## SERPINB14B (Ovalbumin-related protein Y) in Gallus gallus [P01014]

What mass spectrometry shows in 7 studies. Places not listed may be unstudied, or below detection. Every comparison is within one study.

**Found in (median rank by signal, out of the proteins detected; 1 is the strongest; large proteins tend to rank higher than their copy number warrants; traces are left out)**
  egg vitelline membrane; rank 28 of 120 (1 study)
  egg tooth; rank 140 of 1400 (1 study)
  upper beak epithelium; rank 180 of 1500 (1 study)
  midbrain; rank 370 of 5800 (1 study)
  egg yolk; rank 72 of 110 (1 study)
  skeletal muscle; rank 280 of 1000 (1 study)
  brain; rank 2500 of 6300 (1 study)

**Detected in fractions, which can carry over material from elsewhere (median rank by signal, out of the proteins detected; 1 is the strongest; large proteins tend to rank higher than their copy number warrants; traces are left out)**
  wastewater, soluble fraction (Homo sapiens with Sus scrofa with Gallus gallus with Bos taurus with Rattus norvegicus with Mus musculus); rank 25 of 620 (1 study)